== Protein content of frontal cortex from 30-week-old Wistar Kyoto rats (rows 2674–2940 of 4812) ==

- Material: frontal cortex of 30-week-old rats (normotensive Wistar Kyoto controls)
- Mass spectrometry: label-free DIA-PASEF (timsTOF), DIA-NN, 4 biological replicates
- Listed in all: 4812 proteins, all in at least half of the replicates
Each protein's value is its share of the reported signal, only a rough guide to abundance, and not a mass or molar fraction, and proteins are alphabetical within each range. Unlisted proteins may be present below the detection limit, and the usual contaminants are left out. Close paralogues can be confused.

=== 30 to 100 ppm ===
gene	description
AABR07039334.1	Poly(A) binding protein, cytoplasmic 1-like 2A
Abcb8	Mitochondrial potassium channel ATP-binding subunit
Acot11	Acyl-CoA thioesterase 11
Actl6b	Actin-like protein 6B
Adam10	Disintegrin and metalloproteinase domain-containing protein 10
Adcyap1r1	Pituitary adenylate cyclase-activating polypeptide type I receptor
Adgrl3	Adhesion G protein-coupled receptor L3
Agap1	Isoform of A0A8I6AWZ3, ArfGAP with GTPase domain, ankyrin repeat and PH domain 1
Agap3	Isoform of A0A8I5Y9H3, ArfGAP with GTPase domain, ankyrin repeat and PH domain 3
Agpat4	1-acyl-sn-glycerol-3-phosphate acyltransferase delta
Agt	Angiotensinogen
Akt3	RAC-gamma serine/threonine-protein kinase
Alad	Delta-aminolevulinic acid dehydratase
Amer2	APC membrane recruitment protein 2
Ankmy2	Ankyrin repeat and MYND domain containing 2
Ankrd13d	Ankyrin repeat domain 13D
Arf4	ADP-ribosylation factor 4
Arfgef3	ARFGEF family member 3
Arhgap25	Rho GTPase activating protein 25
Armc8	Isoform of F1M943, Armadillo repeat-containing protein 8
Aspscr1	Isoform of A0A8I6A665, ASPSCR1 tether for SLC2A4, UBX domain containing
Atxn2	Isoform of A0A8I6ATU9, Ataxin 2
Avl9	AVL9 cell migration associated
Bag3	BAG cochaperone 3
Bag5	BAG family molecular chaperone regulator 5
Bcas2	Pre-mRNA-splicing factor SPF27
Bcr	Breakpoint cluster region protein
Brinp1	BMP/retinoic acid-inducible neural-specific protein 1
Bub3	Isoform of D4A567, BUB3 mitotic checkpoint protein
C2cd4c	C2 calcium-dependent domain containing 4C
Cacna1a	Voltage-dependent P/Q-type calcium channel subunit alpha-1A
Camsap3	Isoform of A0A8I6AFS8, Calmodulin regulated spectrin-associated protein family, member 3
Capg	Macrophage-capping protein
Capn5	Calpain-5
Ccdc177	Coiled-coil domain containing 177
Ccdc6	Coiled-coil domain containing 6
Ccdc88a	Isoform of A0A8I6A5W7, Coiled coil domain containing 88A
Ccm2	Isoform of A0A8I5ZT10, CCM2 scaffold protein
Ccs	Copper chaperone for superoxide dismutase
Cd82	CD82 antigen
Cdk14	Isoform of A0A8I6A7V5, Cyclin-dependent kinase 14
Cdk5r2	Cyclin-dependent kinase 5 activator
Cep170	Centrosomal protein 170
Clic1	Chloride intracellular channel protein 1
Clk2	Isoform of A0A8J8YHW4, Secretory carrier-associated membrane protein
Clmn	Calmin
Clpp	ATP-dependent Clp protease proteolytic subunit
Cntfr	Ciliary neurotrophic factor receptor subunit alpha
Comt	Catechol O-methyltransferase
Cops7b	COP9 signalosome subunit 7B
Coq6	Ubiquinone biosynthesis monooxygenase COQ6, mitochondrial
Cox7b	Cytochrome c oxidase subunit 7B, mitochondrial
Cpeb3	Isoform of D4AD99, Cytoplasmic polyadenylation element binding protein 3
Cpped1	Serine/threonine-protein phosphatase CPPED1
Cryz	Quinone oxidoreductase
Cryzl1	Crystallin zeta like 1
Ctnnbl1	Beta-catenin-like protein 1
Cul4b	Isoform of D3ZK73, Cullin 4B
Dcun1d1	Isoform of A0A8I6AI94, DCN1-like protein
Dcxr	L-xylulose reductase
Ddx42	Isoform of D4A031, RNA helicase
Dip2a	Disco-interacting protein 2 homolog A
Diras1	DIRAS family GTPase 1
Dmac2l	ATP synthase subunit s, mitochondrial
Dnaja4	DnaJ (Hsp40) homolog, subfamily A, member 4
Dnajb2	DnaJ heat shock protein family (Hsp40) member B2
Doc2a	Double C2-like domain-containing protein alpha
Dpm1	Isoform of D4A8N1, Dolichol-phosphate mannosyltransferase subunit 1
Eci2	Enoyl-CoA delta isomerase 2
Edil3	Isoform of F1M6P8, EGF like repeats and discoidin domains 3
Ehd4	EH-domain containing 4
Eif1b	Isoform of F7F4Q4, Eukaryotic translation initiation factor 1B
Eif2b3	Translation initiation factor eIF2B subunit gamma
Eif3d	Eukaryotic translation initiation factor 3 subunit D
Eif3h	Eukaryotic translation initiation factor 3 subunit H
Elavl1	ELAV-like protein 1
Elmod1	ELMO domain containing 1
Emc8	ER membrane protein complex subunit 8
Endog	Endonuclease
ENSRNOG00000068816	Large ribosomal subunit protein mL50
Entpd1	Ectonucleoside triphosphate diphosphohydrolase 1
Ephx1	Epoxide hydrolase 1
Ergic3	Isoform of D3ZU83, Endoplasmic reticulum-Golgi intermediate compartment protein
Farp1	FERM, ARHGEF and pleckstrin domain-containing protein 1
Fat3	Protocadherin Fat 3
Fkbp5	Isoform of F7EYK0, peptidylprolyl isomerase
Fmod	Fibromodulin
Fnbp1	Formin-binding protein 1
Fnbp1l	Formin-binding protein 1-like
Gale	UDP-glucose 4-epimerase
Gamt	Guanidinoacetate N-methyltransferase
Gclm	Glutamate--cysteine ligase regulatory subunit
Gcn1	GCN1 activator of EIF2AK4
Gfod1	Glucose-fructose oxidoreductase domain containing 1
GLTP	Glycolipid transfer protein
Gmppb	GDP-mannose pyrophosphorylase B
Gmpr	GMP reductase 1
Golga3	Golgin A3
Golga4	Golgin subfamily A member 4
Golgb1	Isoform of G3V6A8, Golgin B1
Gpr37	Prosaposin receptor GPR37
Grsf1	Isoform of A0A8I6G4I5, G-rich RNA sequence binding factor 1
Gtpbp1	GTP-binding protein 1
H1-5	Histone H1.5
Hapln2	Hyaluronan and proteoglycan link protein 2
Hectd1	Isoform of D3ZLS5, E3 ubiquitin-protein ligase
Hectd4	HECT domain E3 ubiquitin protein ligase 4
Hexa	Beta-hexosaminidase subunit alpha
Hnrnpc	Heterogeneous nuclear ribonucleoprotein C
Ica1	Islet cell autoantigen 1
Igfbp7	Insulin-like growth factor binding protein 7
Igg-2a	Ig gamma-2A chain C region
Igsf21	Immunoglobulin superfamily member 21
Ilf2	Interleukin enhancer-binding factor 2
Iqgap2	IQ motif containing GTPase activating protein 2
Isoc2a	Isoform of Q5U3Z3, Similar to isochorismatase domain containing 2
Jpt1	Jupiter microtubule associated homolog 1
Kcna3	Potassium voltage-gated channel subfamily A member 3
Kcnma1	Calcium-activated potassium channel subunit alpha-1
Kctd8	Potassium channel tetramerization domain containing 8
Kpna1	Importin subunit alpha-5
Ktn1	Isoform of A0A8I6A4W2, Kinectin 1
Lamp2	Lysosome-associated membrane glycoprotein 2
Limd2	LIM domain-containing protein 2
Lmnb1	Lamin-B1
Lnpep	Leucyl-cystinyl aminopeptidase
Lrrc4b	Leucine-rich repeat-containing protein 4B
Lrrc73	Leucine-rich repeat-containing protein 73
Lsm6	LSM6 homolog, U6 small nuclear RNA and mRNA degradation associated
Luc7l2	Isoform of A0A8J8XLZ3, LUC7-like 2 pre-mRNA splicing factor
Lysmd2	LysM domain containing 2
Lzic	Protein LZIC
Map2k2	Dual specificity mitogen-activated protein kinase kinase 2
Matn4	Isoform of D3ZMS3, Matrilin 4
Mcat	Malonyl-CoA-acyl carrier protein transacylase
Metap1	Methionine aminopeptidase
Mff	Isoform of Q4KM98, Mitochondrial fission factor
Mios	Meiosis regulator for oocyte development
Mkrn2	Isoform of Q5XI23, RING-type E3 ubiquitin transferase
Mlycd	Malonyl-CoA decarboxylase, mitochondrial
Mpo	Myeloperoxidase
Mrpl39	Isoform of M0R6J0, Mitochondrial ribosomal protein L39
Mrpl51	Isoform of D3ZPE6, Large ribosomal subunit protein mL51
Mrps30	Mitochondrial ribosomal protein S30
Mrps31	Small ribosomal subunit protein mS31
Msrb2	Methionine-R-sulfoxide reductase B2, mitochondrial
Mt-nd1	NADH-ubiquinone oxidoreductase chain 1
Mtap	S-methyl-5'-thioadenosine phosphorylase
Mtss2	Isoform of D4A3S6, MTSS I-BAR domain containing 2
Mtx1	Metaxin 1
Mvb12b	Multivesicular body subunit 12B
Myrip	Rab effector MyRIP
Naga	Alpha-N-acetylgalactosaminidase
Ndufaf1	Complex I intermediate-associated protein 30, mitochondrial
Ndufaf3	NADH dehydrogenase [ubiquinone] 1 alpha subcomplex assembly factor 3
Ndufb11	NADH dehydrogenase [ubiquinone] 1 beta subcomplex subunit 11, mitochondrial
Necab3	Isoform of O09139, E2F transcription factor 1
Necap2	Adaptin ear-binding coat-associated protein 2
Nhlrc2	Isoform of D3ZLM5, NHL repeat containing 2
Nif3l1	NIF3-like protein 1
Nlrx1	NLR family member X1
Nol3	Nucleolar protein 3
Nrip2	Nuclear receptor interacting protein 2
Nrn1	Neuritin
Nudt16l1	Nudix hydrolase 16 like 1
Nudt21	Cleavage and polyadenylation specificity factor subunit 5
Nup93	Nuclear pore complex protein Nup93
Olfm2	Noelin-2
Optn	Optineurin
Paox	Isoform of D3Z8W0, Polyamine oxidase
Papss1	3'-phosphoadenosine 5'-phosphosulfate synthase 1
Pgam5	Serine/threonine-protein phosphatase PGAM5, mitochondrial
Pick1	PRKCA-binding protein
Pik3r1	Phosphatidylinositol 3-kinase regulatory subunit alpha
Pik3r4	Phosphoinositide 3-kinase regulatory subunit 4
Pkp4	Isoform of A0A8I6A880, Plakophilin 4
Plcxd3	Phosphatidylinositol-specific phospholipase C, X domain containing 3
Plxna2	Plexin A2
Plxnd1	Plexin D1
Pptc7	Protein phosphatase
Psme3	Isoform of P43428, Proteasome activator subunit 3
Pten	Phosphatidylinositol 3,4,5-trisphosphate 3-phosphatase and dual-specificity protein phosphatase PTEN
Ptpn5	Tyrosine-protein phosphatase non-receptor type 5
Ptrhd1	aminoacyl-tRNA hydrolase
Purg	Purine-rich element binding protein G
Rab24	Max dimerization protein 3
Rab8b	Ras-related protein Rab-8B
Rabgap1l	RAB GTPase activating protein 1-like
Rad23a	UV excision repair protein RAD23
Rae1	mRNA export factor
Rasa3	Ras GTPase-activating protein 3
Rcan1	Isoform of Q6IN33, Calcipressin-1
Rdh13	Retinol dehydrogenase 13
Rgs14	Regulator of G-protein signaling 14
Rmc1	Isoform of Q5PPI8, Regulator of MON1-CCZ1
Rmdn3	Regulator of microtubule dynamics protein 3
Rnf126	RING-type E3 ubiquitin transferase
Rnf141	RING finger protein 141
Rnmt	mRNA cap guanine-N(7) methyltransferase
Rnps1	RNA-binding protein with serine-rich domain 1
Rps15	Small ribosomal subunit protein uS19
Rragc	Ras-related GTP-binding protein
Rtkn	Rhotekin
Ruvbl2	Isoform of A0A8I5ZNN3, RuvB-like helicase
S100a16	S100 calcium binding protein A16
Sardh	Sarcosine dehydrogenase, mitochondrial
Sdf2	Stromal cell derived factor 2
Sec13	Protein SEC13 homolog
Sema4f	Semaphorin-4F
Sh3bgrl2	SH3 domain-binding glutamic acid-rich-like protein
Slc2a13	Proton myo-inositol cotransporter
Slc30a1	Proton-coupled zinc antiporter SLC30A1
Slirp	SRA stem-loop interacting RNA binding protein
Smad4	Mothers against decapentaplegic homolog 4
Sntb2	Syntrophin, beta 2
Spag9	Isoform of A0A8I6B3N0, Sperm associated antigen 9
Spart	Isoform of E9PT90, Spartin
Spata2L	Spermatogenesis associated 2-like
Spr	Sepiapterin reductase
Srp68	Signal recognition particle subunit SRP68
Srp9	Signal recognition particle 9 kDa protein
Srsf6	Serine/arginine-rich splicing factor 6
Stx4	Syntaxin-4
Svop	Synaptic vesicle 2-related protein
Synpo	Synaptopodin
Synrg	Synergin gamma
Syt17	Synaptotagmin-17
Syt5	Synaptotagmin-5
Tamm41	Phosphatidate cytidylyltransferase, mitochondrial
Tanc2	Protein TANC2
Tbc1d24	TBC1 domain family member 24
Tk2	Thymidine kinase 2
Tmem163	Transmembrane protein 163
Tnks1bp1	Tankyrase 1 binding protein 1
Tns1	Isoform of A0A8I6A4G0, Tensin 1
Tpbg	Trophoblast glycoprotein
Tppp3	Tubulin polymerization-promoting protein family member 3
Trappc8	Isoform of F1M9W9, Trafficking protein particle complex subunit 8
Trappc9	Trafficking protein particle complex subunit 9
Tspyl4	TSPY-like 4
Ttc9	Isoform of D3ZS76, Tetratricopeptide repeat domain 9
Ttn	Titin
Tusc3	Isoform of Q6AY49, Tumor suppressor candidate 3
Txn2	Thioredoxin, mitochondrial
Txndc5	Isoform of D3ZZC1, protein disulfide-isomerase
Tyro3	Tyrosine-protein kinase receptor TYRO3
Uap1l1	UDP-N-acetylglucosamine pyrophosphorylase 1 like 1
Ube2r2	Ubiquitin-conjugating enzyme E2R 2
Ube3a	Isoform of F1M7B8, Ubiquitin protein ligase E3A
Ubl3	Ubiquitin-like protein 3
Ubl5	Ubiquitin-like 5
Ubxn6	UBX domain protein 6
Uqcc1	Isoform of Q32Q54, Ubiquinol-cytochrome c reductase complex assembly factor 1
Uqcc2	Ubiquinol-cytochrome-c reductase complex assembly factor 2
Usp15	Ubiquitin carboxyl-terminal hydrolase 15
Usp4	Ubiquitin carboxyl-terminal hydrolase 4
Vac14	Protein VAC14 homolog
Vamp7	Vesicle-associated membrane protein 7
Vasp	Isoform of F7EWC1, Vasodilator-stimulated phosphoprotein
Vps16	Isoform of A6HQ90, Vacuolar protein sorting-associated protein 16 homolog
Vps52	Vacuolar protein sorting-associated protein 52 homolog
Wsb2	WD repeat and SOCS box-containing 2
Ythdf3	Isoform of D3ZIY3, YTH domain-containing family protein
Zbtb8os	Protein archease
Zer1	Isoform of F1LQI6, Zyg-11 related, cell cycle regulator
Zyx	Isoform of D4A7U1, Zyxin
Zzef1	Zinc finger ZZ-type and EF-hand domain containing 1